# ZBTB34 Zinc finger and BTB domain-containing protein 34 in Homo sapiens

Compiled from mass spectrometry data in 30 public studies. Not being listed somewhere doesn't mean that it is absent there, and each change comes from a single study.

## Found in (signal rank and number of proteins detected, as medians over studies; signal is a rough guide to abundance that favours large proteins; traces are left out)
* iPSC-derived neuronal cells — #3900 of 7600 (1 study)
* HUVEC — #3600 of 6500 (1 study)
* THP-1 cells — #3200 of 4800 (1 study)
* iPSC-derived retinal pigment epithelium — #4200 of 7600 (1 study)
* KBM-7 cells — #4600 of 7500 (1 study)
* HEK293T cells — #4900 of 8200 (2 studies, 3900 to 5900)
* SH-SY5Y cells — #5200 of 8700 (1 study)
* embryoid bodies — #5900 of 9000 (1 study)
* KCNR cells — #5900 of 8700 (1 study)
* D283 Med cells — #6200 of 9600 (1 study)
* MAST109 cells — #5900 of 8700 (1 study)
* Mast97 cells — #6100 of 8700 (1 study)
* embryonic stem cells — #6300 of 9000 (1 study)
* iPSC-derived cardiomyocytes — #7100 of 11000 (1 study)

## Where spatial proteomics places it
* nucleus — HEK293 cells, iNeurons

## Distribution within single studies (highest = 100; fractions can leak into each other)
* SUM185PE cells 100, BT-549 cells 28, HCC1599 cells 27, MDA-MB-453 cells 24, down to HCC2157 cells 13
* COG-LL-355h cells 100, REH cells 81, 380 cells 72, KOPN-8 cells 59, down to BE-13 cells 29

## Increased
* cortical organoids (IDMA medium) vs undifferentiated iPSCs — 10-week cortical organoids differentiated from human induced pluripotent stem cells vs human induced pluripotent stem cells (UCLiOO017-A-1 line) — quantified only in IDMA organoid (n=3)
* embryoid body differentiation vs undifferentiated stem cells — embryoid bodies differentiated from human HS980 embryonic stem cells vs human HS980 embryonic stem cells — 1.9× (n=3)
* day 17 of differentiation vs day 0 — human induced pluripotent stem cells differentiated into keratinocytes in culture — 1.8× (n=5)
* day 3 of neuronal differentiation vs undifferentiated iPSCs — human KOLF2.1J iPSCs differentiated into neurons in culture — 1.6× (n=5)
* day 14 of neuronal differentiation vs undifferentiated iPSCs — human KOLF2.1J iPSCs differentiated into neurons in culture — 1.7× (n=5)
* day 4 of differentiation vs day 0 iPSCs — human Ff-I01 iPSCs differentiated into hepatocyte-like cells in 2D culture — 2× (n=2)
* day 7 of differentiation vs day 0 iPSCs — human Ff-I01 iPSCs differentiated into hepatocyte-like cells in 2D culture — 2.4× (n=3)
* day 9 of differentiation vs day 0 iPSCs — human Ff-I01 iPSCs differentiated into hepatocyte-like cells in 2D culture — 2.2× (n=3)
* day 11 of differentiation vs day 0 iPSCs — human Ff-I01 iPSCs differentiated into hepatocyte-like cells in 2D culture — 2.4× (n=3); this study has 2 more such comparisons

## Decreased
* triciribine (6 h) vs DMSO (6 h) — human ALL-SIL T-cell acute lymphoblastic leukemia cells — 1.4× (n=4)
* hypoxia (1% O2, 1 week) vs normoxia (21% O2) — human HEK293 wild-type cells — quantified only in Normoxia (n=3)
* passage 0 vs day 17 of differentiation — human induced pluripotent stem cells differentiated into keratinocytes in culture — 2.7× (n=5)

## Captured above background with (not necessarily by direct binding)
* modified AMANZI A RNA pull-down vs sense control RNA pull-down — RNA pull-downs from nuclear extract of human cultured cells — 2.2× (n=3)
* unmodified AMANZI A RNA pull-down vs sense control RNA pull-down — RNA pull-downs from nuclear extract of human cultured cells — 2× (n=3)
* AMANZI G RNA pull-down vs sense control RNA pull-down — RNA pull-downs from nuclear extract of human cultured cells — 2.7× (n=3)
* PSMA4-miniTurbo pull-down vs miniTurbo-only control pull-down, both untreated — streptavidin pull-downs of biotinylated proteins from human HEK293 (Flp-In T-REx) cells expressing PSMA4-miniTurbo vs streptavidin pull-downs of biotinylated proteins from human HEK293 (Flp-In T-REx) cells expressing miniTurbo alone — 2.4× (n=4)
* GFP-TRIB3 pull-down vs GFP alone — anti-GFP pull-downs from human HEK293T cells transiently expressing GFP-fusion proteins — 23× (n=3)
* GFP-TRIB3 N-terminal deletion pull-down vs GFP alone — anti-GFP pull-downs from human HEK293T cells transiently expressing GFP-fusion proteins — 16× (n=3)
* GFP-TRIB3 C-terminal deletion pull-down vs GFP alone — anti-GFP pull-downs from human HEK293T cells transiently expressing GFP-fusion proteins — 22× (n=3)
* MAFG miniTurbo pull-down (DMSO) vs NLS-miniTurbo control — streptavidin pull-downs of biotinylated proteins from human HEK293T cells expressing miniTurbo fusions — quantified only in MAFG DMSO (n=2)
* C/EBPα p42-BirA vs BirA alone — neutravidin pull-downs of biotinylated proteins from human NB4 cells expressing BirA ligase — quantified only in p42-BirA (n=8)
* C/EBPα p30-BirA vs BirA alone — neutravidin pull-downs of biotinylated proteins from human NB4 cells expressing BirA ligase — quantified only in p30-BirA (n=4)

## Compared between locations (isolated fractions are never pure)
* neurites vs somata, wild-type ZNF804A — Homo sapiens iPSC-derived cortical neurons — 6.7× lower (n=5)

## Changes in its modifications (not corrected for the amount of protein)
* S463 phosphorylation (Q8NCN2): DYRK1B-SFB overexpression (doxycycline, 36 h) vs DYRK1B control line — human RPE1 epithelial cells — 1.6× lower (n=2)
* S463 phosphorylation (Q8NCN2): DYRK1A(WT)-SFB overexpression vs parental — human RPE-1 retinal pigment epithelial cells — 1.8× higher (n=4)
* S463 phosphorylation (Q8NCN2): kinase-dead DYRK1A(K188R)-SFB vs wild-type DYRK1A-SFB overexpression — human RPE-1 retinal pigment epithelial cells — 1.8× lower (n=4)
* S463 phosphorylation (Q8NCN2): 8 days vs 0 min of differentiation — human pluripotent stem cells differentiating into cerebral organoids — 1.6× higher (n=4)
* T467 phosphorylation (Q8NCN2): 8 days vs 0 min of differentiation — human pluripotent stem cells differentiating into cerebral organoids — 1.5× higher (n=4)